Sus scrofa NOP56 NOP56 ribonucleoprotein [F1S895]

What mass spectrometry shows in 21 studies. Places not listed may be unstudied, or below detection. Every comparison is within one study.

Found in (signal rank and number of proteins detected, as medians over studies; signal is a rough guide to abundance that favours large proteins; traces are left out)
  peripheral blood mononuclear cells  #400 of 2800 (1 study)
  granulosa cells  #460 of 3700 (2 studies, 450 to 460)
  IPEC-J2 cells (Sus scrofa with Salmonella enterica)  #390 of 2100 (1 study)
  pancreas  #770 of 6500 (2 studies, 750 to 780)
  pancreatic ductal organoids  #990 of 8300 (1 study)
  IPEC-J2 cells  #490 of 2000 (1 study)
  duodenum  #660 of 3500 (1 study)
  stomach fundus  #680 of 2400 (1 study)
  ileum  #810 of 3300 (1 study)
  liver  #1100 of 5600 (1 study)
  small intestine submucosa  #560 of 1300 (1 study)
  cecum  #940 of 3500 (1 study)
  jejunum  #960 of 3500 (1 study)
  stomach pylorus  #1000 of 3000 (1 study)
  airway leukocytes  #1000 of 2400 (1 study)
  endometrium  #1600 of 5100 (1 study)
  lung  #1700 of 6100 (1 study)
  anterior pituitary cells  #1800 of 6400 (1 study)
  proximal colon  #1400 of 3500 (1 study)
  kidney  #1500 of 3300 (1 study)
  lung lower lobe  #1600 of 3200 (1 study)
  lung  #1900 of 4600 (1 study)
  distal colon  #1600 of 3200 (1 study)
  lung upper lobe  #1600 of 2900 (1 study)
  longissimus dorsi muscle  #2300 of 5100 (1 study)
  left atrium  #2400 of 5200 (1 study)
  right atrium  #2500 of 5200 (1 study)
  caudate nucleus  #2600 of 5100 (1 study)
  right ventricle  #2600 of 5000 (1 study)
  cerebral cortex  #2600 of 4600 (1 study)
  left ventricle  #2700 of 5000 (1 study)
  pituitary gland  #3700 of 6400 (1 study)

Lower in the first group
  longissimus dorsi muscle of large-body Lijiang pigs; 6 months vs 0 months old, large-body Lijiang pigs: 2.4× (n=3)
  longissimus dorsi muscle of small-body Lijiang pigs; 6 months vs 0 months old, small-body Lijiang pigs: 1.8× (n=3)